**At2g18400 – Putative ribosomal protein L6, Arabidopsis thaliana**

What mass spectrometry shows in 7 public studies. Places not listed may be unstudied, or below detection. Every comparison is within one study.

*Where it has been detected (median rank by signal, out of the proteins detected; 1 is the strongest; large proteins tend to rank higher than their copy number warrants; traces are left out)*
• root; no. 2200 of 7600 (3 studies, 2000 to 4400)
• whole plant; no. 6700 of 10000 (1 study)

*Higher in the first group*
• nitrogen starvation vs control with nitrogen, in Arabidopsis thaliana Col-0 plants: 1.7-fold (n=4)
• nitrogen starvation vs control with nitrogen, in atg5 knockout, in Arabidopsis thaliana plants: 3.7-fold (n=4)

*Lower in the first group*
• carbon starvation vs control with carbon, in atg7 knockout, in Arabidopsis thaliana plants: 2.9-fold (n=4)
• carbon starvation vs control with carbon, in atg8 nine-gene mutant, in Arabidopsis thaliana plants: 2-fold (n=4)

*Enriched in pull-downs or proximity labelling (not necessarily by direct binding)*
• mtIF3-HA pull-down vs wild-type control pull-down, in anti-HA pull-downs from mitochondria purified from Arabidopsis thaliana: quantified only in mtIF3-HA (n=2)
• CASP1-TurboID vs plasma membrane TurboID (SYP122), in streptavidin pull-downs from roots of Arabidopsis thaliana seedlings fed biotin: quantified only in CASP1-TurboID (n=3)